## Chlamydomonas reinhardtii chloroplast ribosome large-subunit (uL5-HA) affinity purification versus untagged control [1-200 of 802]

Chlamydomonas cells expressing an HA-tagged chloroplast large-subunit ribosomal protein, uL5, were treated briefly with chloramphenicol and crosslinked with formaldehyde. Ribosomes and their associated proteins were then captured from the lysate on anti-HA beads and compared with the same purification from an untagged strain. Chloramphenicol blocks the peptidyl transferase centre of bacterial-type ribosomes and holds chloroplast ribosomes on their mRNAs, helping to retain translating complexes and their partners.

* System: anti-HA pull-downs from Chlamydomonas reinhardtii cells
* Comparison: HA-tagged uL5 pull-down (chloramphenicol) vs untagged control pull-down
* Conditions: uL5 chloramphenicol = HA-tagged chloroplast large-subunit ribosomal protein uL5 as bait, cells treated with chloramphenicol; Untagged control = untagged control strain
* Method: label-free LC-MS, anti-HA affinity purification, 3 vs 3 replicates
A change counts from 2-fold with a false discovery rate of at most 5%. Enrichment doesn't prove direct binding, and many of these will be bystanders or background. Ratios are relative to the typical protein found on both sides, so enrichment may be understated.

Of 2272 proteins compared, 802 were enriched.

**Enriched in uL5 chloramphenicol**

| gene | name | fold change | replicates agreeing |
| --- | --- | --- | --- |
| CHLRE_07g334250v5 | SET domain-containing protein | 36× | 3/3 |
| CHLRE_16g684900v5 | Uncharacterized protein | 29× | 3/3 |
| CHLRE_06g271850v5 | ABC transporter domain-containing protein | 28× | 3/3 |
| CHLRE_14g611200v5 | Uncharacterized protein | 22× | 3/3 |
| CHLRE_16g664000v5 | SET domain-containing protein | 21× | 3/3 |
| CHLRE_06g265100v5 | ABC transporter domain-containing protein | 20× | 3/3 |
| CHLRE_01g034380v5 | RanBP2-type domain-containing protein | 20× | 3/3 |
| CHLRE_03g191950v5 | RimM N-terminal domain-containing protein | 20× | 3/3 |
| CHLRE_11g481115v5 | C2H2-type domain-containing protein | 19× | 3/3 |
| CHLRE_16g658450v5 | GTPase Der | 19× | 3/3 |
| CHLRE_17g744997v5 | Uncharacterized protein | 18× | 3/3 |
| RPE1 | Ribulose phosphate-3-epimerase, chloroplast precursor | 18× | 3/3 |
| PRPL24 | Plastid ribosomal protein L24 | 18× | 3/3 |
| ERY2 | Large ribosomal subunit protein uL22c | 18× | 3/3 |
| Cre-1.g2717055.t1.p1 |  | 18× | 3/3 |
| Cre-1.g2717059.t1.p1 |  | 17× | 3/3 |
| PRPL4 | Plastid ribosomal protein L4 | 17× | 3/3 |
| CGS1 | Cystathionine gamma-synthase | 17× | 3/3 |
| PRPL28 | Plastid ribosomal protein L28 | 17× | 3/3 |
| CHLRE_16g665650v5 | Hflx-type G domain-containing protein | 17× | 3/3 |
| PRPL27 | Plastid ribosomal protein L27 | 17× | 3/3 |
| CHLRE_02g082250v5 | Homoserine kinase | 16× | 3/3 |
| CHLRE_10g433100v5 | Uncharacterized protein | 16× | 3/3 |
| PRPL13 | Plastid ribosomal protein L13 | 16× | 3/3 |
| Cre03.g200431.t1.1 |  | 16× | 3/3 |
| CHLRE_01g043000v5 | Radical SAM core domain-containing protein | 16× | 3/3 |
| CHLRE_13g581900v5 | SET domain-containing protein | 16× | 3/3 |
| CHLRE_48g761197v5 | Large ribosomal subunit protein uL3c | 16× | 3/3 |
| PRPL18 | Plastid ribosomal protein L18 | 15× | 3/3 |
| PRPL15 | Plastid ribosomal protein L15 | 15× | 3/3 |
| PRPL9 | Plastid ribosomal protein L9 | 15× | 3/3 |
| PRPL17 | Plastid ribosomal protein L17 | 15× | 3/3 |
| CHLRE_13g566300v5 | Uncharacterized protein | 15× | 3/3 |
| CHLRE_07g350500v5 | valine--tRNA ligase | 14× | 3/3 |
| PRPL11 | Plastid ribosomal protein L11 | 14× | 3/3 |
| PRPL1 | Plastid ribosomal protein L1 | 14× | 3/3 |
| CHLRE_16g649400v5 | Putative rRNA (guanine-N2-)-methyltransferase | 14× | 3/3 |
| PRPL10 | Plastid ribosomal protein L10 | 14× | 3/3 |
| CHLRE_01g033832v5 | DEAD box RNA helicase | 14× | 3/3 |
| CHLRE_09g389400v5 | FAD-dependent oxidoreductase 2 FAD binding domain-containing protein | 14× | 3/3 |
| CHLRE_08g372250v5 | ABC transporter domain-containing protein | 14× | 3/3 |
| Cre02.g073550.t1.2 |  | 14× | 3/3 |
| CHLRE_17g720450v5 | Uncharacterized protein | 14× | 3/3 |
| PRPL6 | Plastid ribosomal protein L6 | 13× | 3/3 |
| CHLRE_09g390986v5 | Aspartyl-tRNA synthetase | 13× | 3/3 |
| PRPL19 | Plastid ribosomal protein L19 | 13× | 3/3 |
| CHLRE_06g306601v5 | anthranilate synthase | 13× | 3/3 |
| Cre-1.g2717058.t1.p1 |  | 13× | 3/3 |
| CHLRE_02g095121v5 | RNA-binding S4 domain-containing protein | 13× | 3/3 |
| BCA2 | Branched-chain amino acid aminotransferase | 13× | 3/3 |
| CHLRE_03g186000v5 | MEKHLA domain-containing protein | 13× | 3/3 |
| EFP1 | Organellar elongation factor P | 12× | 3/3 |
| PRPL21 | Plastid ribosomal protein L21 | 12× | 3/3 |
| CHLRE_03g148950v5 | Putative organellar polyribonucleotide phosphorylase/nucleotidyltransferase | 12× | 3/3 |
| CHLRE_01g027150v5 | DEAD/DEAH-box helicase | 12× | 3/3 |
| CHLRE_07g315400v5 | Simlar to nitric oxide associated protein protein of CSG family | 12× | 3/3 |
| CHLRE_12g495500v5 | Uncharacterized protein | 12× | 3/3 |
| CHLRE_09g403145v5 | Uncharacterized protein | 12× | 3/3 |
| ADK3 | Adenylate kinase | 11× | 3/3 |
| DPA1 | L,L-diaminopimelate aminotransferase | 11× | 3/3 |
| CHLRE_01g021251v5 | argininosuccinate lyase | 11× | 3/3 |
| CHLRE_03g155850v5 | SPOC domain-containing protein | 11× | 3/3 |
| CHLRE_13g565450v5 | Adenylosuccinate lyase | 11× | 3/3 |
| CHLRE_07g313700v5 | Glutamyl/glutaminyl-tRNA synthetase | 11× | 3/3 |
| Cre-1.g2717054.t1.p1 |  | 11× | 3/3 |
| CHLRE_15g639750v5 | RAP domain-containing protein | 11× | 3/3 |
| CHLRE_08g379950v5 | Fe2OG dioxygenase domain-containing protein | 11× | 3/3 |
| CHLRE_07g335400v5 | ABC transporter domain-containing protein | 11× | 3/3 |
| FSD1 | Fe superoxide dismutase | 11× | 3/3 |
| Cre-1.g2717012.t1.p1 |  | 10× | 3/3 |
| CHLRE_13g562150v5 | Obg-like ATPase 1 | 10× | 3/3 |
| CHLRE_03g156050v5 | Ribosome-recycling factor, chloroplastic | 10× | 3/3 |
| Cre-1.g2717057.t1.p1 |  | 10× | 3/3 |
| CHLRE_14g624201v5 | Thioredoxin domain-containing protein | 10× | 3/3 |
| CHLRE_17g721650v5 | MEKHLA domain-containing protein | 9.9× | 3/3 |
| CHLRE_03g200095v5 | Uncharacterized protein | 9.8× | 3/3 |
| CHLRE_03g149150v5 | Uncharacterized protein | 9.7× | 3/3 |
| CHLRE_01g020918v5 | Peptidase M16C associated domain-containing protein | 9.7× | 3/3 |
| ZDS1 | Zeta-carotene desaturase | 9.7× | 3/3 |
| CHLRE_13g605850v5 | Uncharacterized protein | 9.6× | 3/3 |
| CHLRE_09g402997v5 | Uncharacterized protein | 9.6× | 3/3 |
| NDA2 | Type-II calcium-dependent NADH dehydrogenase | 9.5× | 3/3 |
| CHLRE_07g320900v5 | Phytanoyl-CoA dioxygenase | 9.5× | 3/3 |
| CHLRE_06g278148v5 | 2-hydroxy-3-oxopropionate reductase | 9.4× | 3/3 |
| CHLRE_02g097550v5 | Transcriptional regulatory protein | 9.2× | 3/3 |
| SCA1 | Chloroplast-associated SecA protein | 9× | 3/3 |
| CHLRE_12g541777v5 | SET domain-containing protein | 8.7× | 3/3 |
| CHLRE_16g691800v5 | Flavodoxin-like domain-containing protein | 8.6× | 3/3 |
| CHLRE_16g683081v5 | YchJ-like middle NTF2-like domain-containing protein | 8.5× | 3/3 |
| SQD1 | UDP-sulfoquinovose synthase | 8.5× | 3/3 |
| CPX1 | Coproporphyrinogen III oxidase | 8.5× | 3/3 |
| CHLRE_02g143000v5 | Glycerol-3-phosphate acyltransferase | 8.4× | 3/3 |
| AMA1 | Alpha-amylase | 8.3× | 3/3 |
| CHLRE_15g638954v5 | RAP domain-containing protein | 8.3× | 3/3 |
| PRX6 | Thioredoxin dependent peroxidase | 8.3× | 3/3 |
| CHLRE_16g693202v5 | assimilatory sulfite reductase (ferredoxin) | 8.2× | 3/3 |
| CGL74 | Uncharacterized protein | 8.2× | 3/3 |
| CHLRE_09g406200v5 | Prolyl-tRNA synthetase | 8.1× | 3/3 |
| CHLRE_09g407900v5 | S-adenosylmethionine-dependent methyltransferase domain-containing protein | 8.1× | 3/3 |
| CHLRE_08g364800v5 | phosphoribosylformylglycinamidine synthase | 8× | 3/3 |

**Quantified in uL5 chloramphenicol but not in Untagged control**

| gene | protein name | replicates detected |
| --- | --- | --- |
| PRPL35 | Plastid ribosomal protein L35 | 3/3 |
| RMT1 | Rubisco large subunit N-methyltransferase | 3/3 |
| CHLRE_12g524950v5 | EngB-type G domain-containing protein | 3/3 |
| CHLRE_04g231418v5 | Protein kinase domain-containing protein | 3/3 |
| CHLRE_15g638950v5 | RAP-domain containing protein | 3/3 |
| CHLRE_09g396139v5 | AAA+ ATPase domain-containing protein | 3/3 |
| DSP8 | Dual-specificity protein phosphatase | 3/3 |
| CHLRE_03g205600v5 | Uncharacterized protein | 3/3 |
| CHLRE_07g350950v5 | Uncharacterized protein | 3/3 |
| CHLRE_13g580550v5 | Uncharacterized protein | 3/3 |
| CHLRE_03g156500v5 | Uncharacterized protein | 3/3 |
| CHLRE_17g729650v5 | Calcineurin-like phosphoesterase domain-containing protein | 3/3 |
| ANS2 | Anthranilate synthase, beta subunit | 3/3 |
| CHLRE_01g024251v5 | ATP-dependent helicase HrpB | 3/3 |
| CHLRE_04g216950v5 | beta-ketoacyl-[acyl-carrier-protein] synthase III | 3/3 |
| CHLRE_02g141706v5 | Era-type G domain-containing protein | 3/3 |
| CHLRE_02g100050v5 | Prolyl 4-hydroxylase alpha subunit domain-containing protein | 3/3 |
| CHLRE_12g502950v5 | RNA-binding S4 domain-containing protein | 3/3 |
| CHLRE_02g082877v5 | serine--tRNA ligase | 3/3 |
| SCY1 | Preprotein translocase secY subunit | 3/3 |
| CHLRE_13g587600v5 | Carbohydrate binding module family 25 domain-containing protein | 3/3 |
| CHLRE_07g323950v5 | Fe2OG dioxygenase domain-containing protein | 3/3 |
| PUL1 | Pullulanase-type starch debranching enzyme | 3/3 |
| UPD2 | Uroporphyrinogen decarboxylase | 3/3 |
| CGL77 | GCVT N-terminal domain-containing protein | 3/3 |
| RNB2 | 3\-5\ exoribonuclease II | 3/3 |
| CHLRE_12g518900v5 | NADP-dependent oxidoreductase domain-containing protein | 3/3 |
| PAP2 | Poly(A) polymerase | 3/3 |
| CHLRE_13g606050v5 | Tyrosine--tRNA ligase | 3/3 |
| ACP2 | Acyl-carrier protein | 3/3 |
| CHLRE_06g301650v5 | Uncharacterized protein | 3/3 |
| CHLRE_11g467596v5 | Uncharacterized protein | 3/3 |
| KAS2 | 3-ketoacyl-ACP-synthase | 3/3 |
| ppa1 | Soluble inorganic pyrophosphatase 1, chloroplastic | 3/3 |
| CHLRE_06g309300v5 | rRNA adenine N(6)-methyltransferase | 3/3 |
| CHLRE_03g146087v5 | Fe2OG dioxygenase domain-containing protein | 3/3 |
| PUS3 | tRNA-pseudouridine synthase | 3/3 |
| CHLRE_03g203730v5 | Protease Do-like PDZ domain-containing protein | 3/3 |
| CGL65 | DUF7912 domain-containing protein | 3/3 |
| CHLRE_15g639800v5 | RAP domain-containing protein | 3/3 |
| CHLRE_14g627850v5 | 4-hydroxy-tetrahydrodipicolinate reductase | 3/3 |
| CHLRE_11g467550v5 | Dihydroorotase, mitochondrial | 3/3 |
| PDF1B | Peptide deformylase | 3/3 |
| CHLRE_16g648000v5 | Uncharacterized protein | 3/3 |
| ISA2 | Isoamylase-type starch debranching enzyme | 3/3 |
| CHLRE_17g734564v5 | RNA-editing substrate-binding complex 8 protein HEAT repeats domain-containing protein | 3/3 |
| GSH1 | Glutathione synthetase | 3/3 |
| CHLRE_06g300050v5 | Uncharacterized protein | 3/3 |
| CHLRE_08g363874v5 | Alpha-glucan water dikinase phosphohistidine-like domain-containing protein | 3/3 |
| GLK1 | Glucokinase | 3/3 |
| CHLRE_01g069472v5 | cysteine--tRNA ligase | 3/3 |
| CHLRE_14g626350v5 | Uncharacterized protein | 3/3 |
| CHLRE_16g677450v5 | glucose-6-phosphate 1-epimerase | 3/3 |
| Cre-1.g2717052.t1.p1 |  | 3/3 |
| CHLRE_12g555951v5 | CMP/dCMP-type deaminase domain-containing protein | 3/3 |
| Cre01.g066552.t1.1 | Thioredoxin f1 | 3/3 |
| CHLRE_01g028650v5 | Aminoglycoside phosphotransferase domain-containing protein | 3/3 |
| CHLRE_13g578451v5 | leucine--tRNA ligase | 3/3 |
| Cre-1.g2717007.t1.p1 |  | 3/3 |
| PRF1 | Peptide chain release factor | 3/3 |
| CHLRE_01g046652v5 | tRNA-binding domain-containing protein | 3/3 |
| CHLRE_36g759647v5 | Sucrose phosphatase-like domain-containing protein | 3/3 |
| CHLRE_03g202100v5 | Uncharacterized protein | 3/3 |
| CHLRE_05g238322v5 | tryptophan--tRNA ligase | 3/3 |
| CHLRE_17g744947v5 | tRNA/rRNA methyltransferase SpoU type domain-containing protein | 3/3 |
| Cre-1.g2717053.t1.p1 |  | 3/3 |
| CHLRE_19g750497v5 | RAP-domain containing protein | 3/3 |
| CPL11 | Translation factor | 3/3 |
| CHLRE_03g175800v5 | 16S rRNA (uracil(1498)-N(3))-methyltransferase | 3/3 |
| CHLRE_06g304600v5 | Rhodanese domain-containing protein | 3/3 |
| CHLRE_17g716600v5 | Uncharacterized protein | 3/3 |
| CHLRE_03g205809v5 | 5'-3' exonuclease domain-containing protein | 3/3 |
| CHLRE_11g467633v5 | Uncharacterized protein | 3/3 |
| CHLRE_12g520200v5 | Pyridoxamine 5\-phosphate oxidase-like protein | 3/3 |
| CHLRE_14g627488v5 | Uncharacterized protein | 3/3 |
| CHLRE_01g014800v5 | DNA mismatch repair proteins mutS family domain-containing protein | 3/3 |
| CHLRE_10g423400v5 | tRNA-dihydrouridine(47) synthase [NAD(P)(+)] | 3/3 |
| CHLRE_17g715500v5 | Thioredoxin domain-containing protein | 3/3 |
| CHLRE_05g231000v5 | Uncharacterized protein | 3/3 |
| CHLRE_06g262650v5 | RAP domain-containing protein | 3/3 |
| GAT1 | Glutamyl tRNA amidotransferase, subunit A | 3/3 |
| HDH1 | Histidinol dehydrogenase | 3/3 |
| CHLRE_02g087100v5 | Uncharacterized protein | 3/3 |
| CHLRE_13g583400v5 | RAP domain-containing protein | 3/3 |
| CHLRE_02g095128v5 | Uncharacterized protein | 3/3 |
| CHLRE_02g101800v5 | Prokaryotic-type class I peptide chain release factors domain-containing protein | 3/3 |
| CHLRE_08g362200v5 | Uncharacterized protein | 3/3 |
| CHLRE_02g076550v5 | Uncharacterized protein | 3/3 |
| PUS1 | tRNA-pseudouridine synthase | 3/3 |
| CGLD10 | Transcriptional regulator-like protein | 3/3 |
| Cre01.g052250.t1.2 | Thioredoxin x | 3/3 |
| CPLD28 | DUF1995 domain-containing protein | 3/3 |
| CHLRE_13g603250v5 | Tbc2 translation factor, chloroplastic | 3/3 |
| CHLRE_15g638450v5 | RAP domain-containing protein | 3/3 |
| AAT2 | Alanine aminotransferase | 3/3 |
| CHLRE_07g357700v5 | Uncharacterized protein | 3/3 |
| CHLRE_01g045640v5 | Carbohydrate kinase PfkB domain-containing protein | 3/3 |
| CHLRE_08g369000v5 | DUF1995 domain-containing protein | 3/3 |
| CHLRE_04g214545v5 | Uncharacterized protein | 3/3 |
| SAT2 | Serine O-acetyl transferase | 3/3 |

Besides plastid large-subunit proteins such as PRPL4, PRPL13, PRPL24, uL22c and uL3c, the enriched set includes ribosome-associated GTPases (Der, an HflX-type and an EngB-type protein), the RimM-domain maturation factor and several SET-domain methyltransferases, including the Rubisco large-subunit methyltransferase. Chloroplast enzymes of amino acid and carbon metabolism, such as cystathionine gamma-synthase, homoserine kinase and ribulose-phosphate epimerase, also co-purify. Because formaldehyde crosslinking was used, some co-purifying proteins may be near neighbours rather than stable ribosome partners.